cg7903 – Uncharacterized protein, isoform A in Drosophila melanogaster [Q9VAC9]

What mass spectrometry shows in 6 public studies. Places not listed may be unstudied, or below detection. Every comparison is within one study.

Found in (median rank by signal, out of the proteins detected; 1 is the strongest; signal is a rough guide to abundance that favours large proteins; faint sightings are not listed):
• head — rank 1700 of 5100 (2 studies, 1500 to 1900)
• S2R+ cells — rank 2800 of 4200 (1 study)
• prepupa — rank 3600 of 6900 (1 study)

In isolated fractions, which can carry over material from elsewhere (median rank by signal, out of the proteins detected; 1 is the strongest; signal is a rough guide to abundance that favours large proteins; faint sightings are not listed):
• Kc167 cells, nucleus — rank 250 of 3600 (1 study)
• S2 cells, lipid droplets — rank 1000 of 4100 (1 study)